Gallus gallus PAPSS1, 3'-phosphoadenosine-5'-phosphosulfate synthase

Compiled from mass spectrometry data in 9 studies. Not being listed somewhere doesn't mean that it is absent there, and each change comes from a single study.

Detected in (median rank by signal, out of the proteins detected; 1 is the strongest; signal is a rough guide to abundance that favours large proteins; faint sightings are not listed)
embryonic fibroblasts: rank 160 of 2300 (1 study)
chondrogenic micromass culture: rank 460 of 5900 (1 study)
bursa of Fabricius (Gallus gallus with Reticuloendotheliosis virus): rank 650 of 5600 (1 study)
brain: rank 790 of 6300 (1 study)
DT40 cells: rank 770 of 5100 (2 studies, 710 to 830)
midbrain: rank 1400 of 5800 (1 study)
liver: rank 2900 of 5300 (1 study)

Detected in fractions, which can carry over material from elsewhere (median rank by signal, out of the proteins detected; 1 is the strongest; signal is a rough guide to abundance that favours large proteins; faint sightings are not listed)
DT40 cells, chromatin: rank 1200 of 4200 (1 study)

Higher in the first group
day 15 vs day 1 of chondrogenic culture, in chondrogenic micromass cultures from chicken embryonic limb bud chondroprogenitor cells: 1.6-fold (n=3)
day 6 vs day 1 of chondrogenic culture, in chondrogenic micromass cultures from chicken embryonic limb bud chondroprogenitor cells: 1.5-fold (n=3)

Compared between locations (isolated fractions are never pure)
migrasomes (collagen) vs cell body, in Gallus gallus embryo cells: 1.3-fold lower (n=3)
migrasomes (trypsin) vs cell body, in Gallus gallus embryo cells: 1.4-fold lower (n=2)